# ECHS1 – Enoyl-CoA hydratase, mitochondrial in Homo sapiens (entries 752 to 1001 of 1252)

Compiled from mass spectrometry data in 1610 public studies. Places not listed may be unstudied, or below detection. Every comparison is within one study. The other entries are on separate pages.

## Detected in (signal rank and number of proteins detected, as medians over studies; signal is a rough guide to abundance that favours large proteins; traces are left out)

  fibroblastic foci | #790 of 2700 (1 study)
  NCI-H838 cells | #850 of 3100 (1 study)
  92-1 cells | #830 of 2900 (1 study)
  vertebra | #1200 of 5700 (1 study)
  bronchial epithelial cells (Homo sapiens with Severe acute respiratory syndrome coronavirus 2) | #1100 of 5400 (1 study)
  neuroblastoma cells | #740 of 2300 (2 studies, 550 to 930)
  differentiated SH-SY5Y cells | #560 of 1300 (1 study)
  lens | #480 of 980 (1 study)
  HFF-1 cells (Homo sapiens with Monkeypox virus) | #850 of 3000 (1 study)
  articular chondrocytes | #1300 of 7200 (1 study)
  HCT116 cells | #1100 of 5100 (34 studies, middle half 910 to 1400)
  thrombus | #750 of 2300 (1 study)
  distal colon | #620 of 1600 (1 study)
  triple-negative breast cancer cells | #750 of 2300 (1 study)
  bronchial epithelial cells | #960 of 3700 (3 studies, 320 to 1100)
  PEER cells | #920 of 3400 (1 study)
  NCI-H660 cells | #1500 of 9500 (1 study)
  CD8+ CAR-T cells | #1300 of 6400 (1 study)
  MOLT-16 cells | #920 of 3400 (1 study)
  neuroepithelial stem cells | #900 of 3200 (1 study)
  IMR-32 cells | #900 of 3200 (1 study)
  metastatic tumor | #730 of 2100 (1 study)
  circulating osteoprogenitor cells | #860 of 2900 (1 study)
  macrophages | #970 of 3600 (2 studies, 390 to 1500)
  pancreatic tumor stroma | #700 of 1900 (1 study)
  MEG-01 cells | #1400 of 7300 (2 studies, 880 to 1900)
  rectal cancer | #1000 of 4000 (1 study)
  RC-K8 cells | #1400 of 7800 (1 study)
  hCMEC/D3 cells | #1200 of 5500 (2 studies, 1100 to 1300)
  bronchial epithelial cells (Homo sapiens with Severe acute respiratory syndrome-related coronavirus) | #1200 of 5400 (1 study)
  fibroblasts (Homo sapiens with Murine respirovirus) | #1400 of 7300 (1 study)
  IGROV1 cells | #1200 of 5200 (1 study)
  CD4+ T cells | #1200 of 5200 (4 studies, 750 to 1400)
  SNU-C5 cells (Homo sapiens with Escherichia coli) | #1600 of 9100 (1 study)
  H460 cells | #1100 of 4800 (2 studies, 590 to 1700)
  SCC13 cells | #1100 of 4400 (1 study)
  skeletal muscle organoids | #500 of 920 (1 study)
  T cells | #1000 of 3700 (7 studies, 660 to 1300)
  meninges | #880 of 2800 (2 studies, 450 to 1300)
  melanoma | #1400 of 7300 (3 studies, 1300 to 1500)
  HSB-2 cells | #970 of 3300 (1 study)
  Patu-T cells | #880 of 2800 (1 study)
  activated CD4+ T cells | #990 of 3400 (1 study)
  HCT-15 cells | #1300 of 5900 (2 studies, 650 to 2000)
  uterosacral ligament | #500 of 870 (1 study)
  ES-2 cells | #1200 of 4800 (1 study)
  SNU-C5 cells | #1500 of 8000 (1 study)
  WM-266-4 cells | #860 of 2500 (1 study)
  ChiPS4 cells | #1100 of 3900 (1 study)
  BPH1 cells | #690 of 1600 (1 study)
  carotid atherosclerotic plaque | #960 of 3000 (2 studies, 860 to 1100)
  NCI-H1568 cells | #1500 of 7200 (1 study)
  HGEK-16 gingival keratinocytes (Homo sapiens with Aggregatibacter aphrophilus) | #1000 of 3300 (1 study)
  ALL-SIL cells | #1000 of 3300 (1 study)
  HD-MB03 cells | #1200 of 4300 (2 studies, 710 to 1600)
  bone marrow stromal cells | #950 of 2800 (2 studies, 730 to 1200)
  vertebra bone marrow | #1300 of 5400 (1 study)
  oral squamous cell carcinoma | #1200 of 4600 (1 study)
  neutrophils | #980 of 2900 (5 studies, 560 to 1700)
  lung alveoli | #760 of 1700 (1 study)
  lymph node perfusate | #710 of 1500 (1 study)
  Ewing sarcoma cells | #1600 of 7300 (1 study)
  saliva | #640 of 1200 (1 study)
  epiretinal membrane | #630 of 1200 (1 study)
  B-ALL cells | #790 of 1800 (1 study)
  LOUCY cells | #1100 of 3600 (1 study)
  SiHa cells | #700 of 1400 (1 study)
  myoblasts (Homo sapiens with Zika virus) | #1100 of 3300 (1 study)
  HCC38 cells | #580 of 960 (1 study)
  cultured breast cell line | #1600 of 6900 (1 study)
  OV81.2 cells | #1600 of 7200 (1 study)
  NT2 cells | #1500 of 6100 (2 studies, 1400 to 1500)
  lung airway cells | #730 of 1500 (1 study)
  NCH82 cells | #970 of 2600 (1 study)
  hESC-derived organoids | #1600 of 7200 (1 study)
  CHME3 cells | #1200 of 3800 (1 study)
  upper respiratory tract swabs (Homo sapiens with Severe acute respiratory syndrome coronavirus 2) | #680 of 1200 (1 study)
  oral squamous cell carcinoma tissue | #810 of 1700 (1 study)
  cortical plate | #1000 of 2600 (1 study)
  tear fluid and conjunctival cells | #660 of 1100 (1 study)
  aortic smooth muscle cells | #1400 of 5300 (1 study)
  SW480 and SW620 cells | #1200 of 3700 (1 study)
  skull | #1300 of 4200 (2 studies)
  HCCLM3 cells | #1500 of 5800 (1 study)
  mature scar | #760 of 1400 (1 study)
  blood platelets | #1000 of 2600 (4 studies, 710 to 1300)
  HGEK-16 gingival keratinocytes | #1100 of 3100 (1 study)
  CCRF-CEM cells | #1200 of 3600 (1 study)
  HGEK-16 gingival keratinocytes (Homo sapiens with Aggregatibacter actinomycetemcomitans) | #1200 of 3300 (1 study)
  anus | #1000 of 2600 (1 study)
  HGEK-16 gingival keratinocytes (Homo sapiens with Aggregatibacter aphrophilus with Aggregatibacter actinomycetemcomitans) | #1200 of 3300 (1 study)
  stratum corneum | #1200 of 3500 (1 study)
  ACH-3P cells | #1100 of 2600 (1 study)
  ocular surface | #830 of 1600 (1 study)
  HFE145 cells | #1000 of 2400 (1 study)
  gastric tumor stroma | #820 of 1500 (1 study)
  MDA-MB-435 cells | #950 of 2000 (1 study)
  Burkitt lymphoma tumor | #1500 of 4900 (1 study)
  carotid artery | #990 of 2200 (1 study)
  Mast97 cells | #2000 of 8700 (1 study)
  MAST109 cells | #2000 of 8700 (1 study)
  embryoid bodies | #1800 of 7200 (1 study)
  3D bone model | #1300 of 3300 (1 study)
  low-density neutrophils | #1200 of 3200 (1 study)
  low-grade serous ovarian cancer cells | #1300 of 3400 (1 study)
  H226 cells | #1300 of 3100 (1 study)
  TIG-3 cells | #1800 of 6700 (1 study)
  blood neutrophils | #1400 of 3800 (9 studies, middle half 1100 to 1800)
  foreskin fibroblasts | #1300 of 3000 (3 studies, 460 to 2000)
  alveoli | #880 of 1400 (1 study)
  SUP-T1 cells | #1200 of 2700 (2 studies, 1100 to 1300)
  sputum | #1100 of 2200 (2 studies, 910 to 1300)
  intestine | #1200 of 2400 (2 studies, 770 to 1600)
  diffuse intrinsic pontine glioma cells | #1200 of 2600 (1 study)
  P12-ICHIKAWA cells | #1400 of 3300 (1 study)
  LN-18 cells | #1200 of 2300 (1 study)
  urine | #1200 of 2300 (1 study)
  dermal interstitial fluid | #890 of 1300 (1 study)
  bile | #1200 of 2000 (2 studies, 950 to 1400)
  KCNR cells | #2400 of 8700 (1 study)
  uterine fluid | #1400 of 2400 (1 study)
  pancreatic stroma | #1200 of 2000 (1 study)
  HMy2.C1R cells | #2600 of 7700 (1 study)
  melanoma tumor | #1600 of 2700 (1 study)
  gingival crevicular fluid (Homo sapiens with microbial community) | #1500 of 2500 (1 study)
  HPB-ALL cells | #1800 of 3200 (1 study)
  LM2 cells | #3200 of 7400 (1 study)

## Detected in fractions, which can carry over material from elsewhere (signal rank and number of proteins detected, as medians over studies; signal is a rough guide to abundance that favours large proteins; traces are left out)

  liver, low-speed pellet | #32 of 3600 (1 study)
  liver, RIPA-soluble fraction | #35 of 2200 (1 study)
  T47D cells, mitochondria | #36 of 2100 (1 study)
  HEK293T cells, mitochondria | #44 of 2800 (3 studies, 35 to 51)
  MCF-12F cells, mitochondria | #41 of 2100 (1 study)
  liver, S9 fraction | #30 of 850 (1 study)
  MDA-MB-231 cells, mitochondria | #48 of 2100 (1 study)
  SH-SY5Y cells, mitochondria | #59 of 3000 (1 study)
  liver, mitochondria | #25 of 480 (1 study)
  U2OS cells, mitochondria | #75 of 2100 (1 study)
  U2OS cells, mitochondria-enriched membranes | #100 of 3900 (1 study)
  HEK293 cells, mitochondria | #90 of 2900 (7 studies, 26 to 490)
  glomerulus, cellular fraction | #83 of 2300 (1 study)
  glioblastoma cells, mitochondria-associated membranes | #150 of 7500 (1 study)
  K562 cells, mitochondria soluble fraction | #84 of 2200 (1 study)
  fibroblasts, mitochondria-enriched membranes | #100 of 3100 (1 study)
  MCF7 cells, membrane and organelle fraction | #86 of 1800 (1 study)
  PC-3 cells, membranes | #140 of 4600 (1 study)
  K562 cells, mitochondria | #120 of 3100 (1 study)
  fibroblasts, mitochondria | #110 of 2300 (1 study)
  liver, RIPA-insoluble fraction | #90 of 1600 (1 study)
  HAP1 cells, mitochondria | #120 of 2700 (1 study)
  HEK293 cells, soluble fraction | #160 of 4300 (1 study)
  U2OS cells, mitochondrial membranes | #160 of 3600 (1 study)
  umbilical vein endothelial cells, mitochondria | #150 of 2900 (1 study)
  kidney tubulointerstitium, cellular fraction | #120 of 2000 (1 study)
  HepG2 cells, mitochondria | #120 of 1700 (1 study)
  cerebral cortex, synaptoneurosomes | #230 of 5400 (1 study)
  angular gyrus, sarkosyl-insoluble fraction | #280 of 7500 (1 study)
  kidney organoids, cellular fraction | #220 of 4100 (1 study)
  adipocytes, mitochondria | #160 of 2000 (1 study)
  MIA PaCa-2 cells, soluble fraction | #160 of 2000 (1 study)
  MCF7 cells, nucleus | #110 of 980 (1 study)
  umbilical vein endothelial cells, mitochondria (Homo sapiens with Acinetobacter baumannii) | #180 of 2600 (1 study)
  primary hepatocytes, culture medium | #120 of 870 (1 study)
  LAPC-4 cells, extracellular vesicles | #300 of 5600 (1 study)
  kidney tubulointerstitium, extracellular matrix-enriched fraction | #160 of 1500 (1 study)
  HEK293 cells, nucleoplasm | #250 of 3700 (2 studies, 130 to 370)
  angular gyrus, Sarkosyl-soluble fraction | #260 of 4000 (1 study)
  OMM2.5 cells, extracellular vesicles | #170 of 1600 (1 study)
  glomerulus, extracellular matrix-enriched fraction | #140 of 1100 (1 study)
  pancreatic cancer cell lines, cell surface | #260 of 3600 (1 study)
  brain, sarkosyl-insoluble fraction | #220 of 2500 (1 study)
  activated naive B cells, membranes | #75 of 290 (1 study)
  HEK293F cells, cytoplasm | #350 of 5700 (1 study)
  HEK293F cells, microsomes | #270 of 3500 (1 study)
  liver, microsomes | #290 of 3800 (1 study)
  engineered vascular tissue, ECM-enriched extract (guanidine) | #410 of 7800 (1 study)
  induced pluripotent stem cells, mitochondria-enriched membranes | #270 of 3300 (1 study)
  retina, lysis buffer extract | #320 of 4400 (1 study)
  C-33 A cells, cytoplasm | #240 of 2300 (1 study)
  engineered vascular tissue, soluble extract | #440 of 8100 (1 study)
  skeletal muscle, mitochondria-enriched fraction | #160 of 1100 (1 study)
  substantia nigra, synaptosomes | #160 of 1100 (1 study)
  frontal cortex, aggregate-depleted supernatant | #200 of 1500 (1 study)
  MDA-MB-231 cells, membranes | #340 of 4300 (1 study)
  HCT116 cells, mitochondria | #180 of 1000 (1 study)
  white matter, extracellular vesicles | #340 of 3500 (1 study)
  MOLM-13 cells, mitochondria | #270 of 2100 (1 study)
  foreskin fibroblasts, cytoplasm | #470 of 5900 (1 study)
  spinal cord, synaptoneurosomes | #460 of 5500 (1 study)
  THP-1 cells, culture medium | #280 of 2000 (1 study)
  NCCIT cells, membranes | #370 of 3400 (1 study)
  HEK293T cells, mitoribosomes | #160 of 580 (1 study)
  DOK cells, migrasomes | #310 of 2300 (1 study)
  omentum, extracellular matrix | #180 of 730 (1 study)
  kidney organoids, extracellular matrix | #400 of 3500 (1 study)
  fibroblasts, organelles | #550 of 6700 (1 study)
  iPSC-derived motor neurons, synaptosomes | #400 of 3300 (1 study)
  IMR-90 cells, soluble fraction | #580 of 7100 (1 study)
  MCF-7 cells, extracellular vesicles | #320 of 2100 (1 study)
  Caco-2 cells, culture medium | #310 of 2000 (1 study)
  virions (Human betaherpesvirus 5 with Homo sapiens) | #370 of 2800 (1 study)
  BEAS-2B cells, cytoplasm | #430 of 3800 (1 study)
  iPSC-derived cortical neurons, insoluble fraction | #410 of 3200 (1 study)
  cingulate gyrus, sarkosyl-insoluble fraction | #240 of 1100 (1 study)
  hippocampus, lysis buffer extract | #480 of 4300 (1 study)
  16HBE14o- cells, microvesicles | #480 of 3800 (1 study)
  stomach, ultrafiltrate below 10 kDa | #330 of 1700 (1 study)
  MIA PaCa-2 cells, membranes | #390 of 2300 (1 study)
  fibroblasts, organelles (Homo sapiens with Murine respirovirus) | #670 of 6700 (1 study)
  metastatic melanoma tissue, extracellular vesicles | #640 of 6000 (1 study)
  Huh7 cells, cytoplasm | #630 of 5700 (1 study)
  SiHa cells, cytoplasm | #380 of 2200 (1 study)
  retinal pigment epithelium, mitochondria-enriched fraction | #540 of 4100 (1 study)
  brain, extracellular matrix | #300 of 1200 (1 study)
  HD-MB03 cells, nucleus | #400 of 2200 (1 study)
  cerebral cortex, microvessels | #680 of 6100 (1 study)
  pancreatic cancer cell lines, nucleus | #460 of 2800 (1 study)
  brain, total lysate | #290 of 1100 (1 study)
  skin, cellular extract | #350 of 1500 (1 study)
  brain microvascular endothelial cells, extracellular vesicles | #500 of 2900 (1 study)
  skin, amyloid fibril extract | #400 of 1900 (1 study)
  PC-3 cells, extracellular vesicles | #560 of 3600 (1 study)
  fibroblasts, nucleus | #780 of 6600 (1 study)
  KM12L4a cells, culture medium | #510 of 2700 (1 study)
  retina, RIPA buffer extract | #690 of 4600 (1 study)
  LNCaP cells, extracellular vesicles | #640 of 3800 (1 study)
  HCT116 cells, cytoplasm | #570 of 3000 (2 studies, 540 to 610)
  BV-173 cells, cell surface | #530 of 2500 (1 study)
  BxPC-3 cells, culture medium | #530 of 2600 (1 study)
  iPSC-derived astrocytes, culture medium | #600 of 3100 (1 study)
  fibroblasts, nucleus (Homo sapiens with Murine respirovirus) | #880 of 6600 (1 study)
  BLaER1 cells, chromatin | #760 of 4800 (1 study)
  IMR-90 cells, insoluble fraction | #940 of 7300 (1 study)
  K562 cells, lysosomes | #690 of 3700 (1 study)
  trophectoderm stem cells, nanovesicles | #510 of 2100 (1 study)
  bronchial epithelial cells, mucus | #710 of 4000 (1 study)
  K562 cells, mitochondria insoluble fraction | #600 of 2700 (1 study)
  HS-5 cells, culture medium | #510 of 1900 (1 study)
  lung, soluble fraction | #570 of 2300 (1 study)
  Caco-2 cells, membranes | #620 of 2600 (1 study)
  MDA-MB-231 cells, extracellular vesicles | #550 of 2000 (1 study)
  HUVEC, culture medium | #700 of 3100 (1 study)
  C91/PL cells, virions (Homo sapiens with Human T-lymphotropic virus 1) | #580 of 2100 (1 study)
  HCT116 cells, nucleus | #810 of 4100 (2 studies, 720 to 900)
  K562 cells, NP-40-soluble fraction | #970 of 5400 (1 study)
  L363 cells, cell surface | #740 of 3000 (1 study)
  HEK293T cells, lysosomes | #720 of 2700 (1 study)
  HEK293 cells, exported nanoparticle-condensate complexes | #700 of 2500 (1 study)
  pancreatic ductal adenocarcinoma cells, secretome | #780 of 3100 (1 study)
  HNSCC cell lines, culture medium | #770 of 3000 (1 study)
  virions (Zaire ebolavirus with Homo sapiens) | #820 of 3300 (1 study)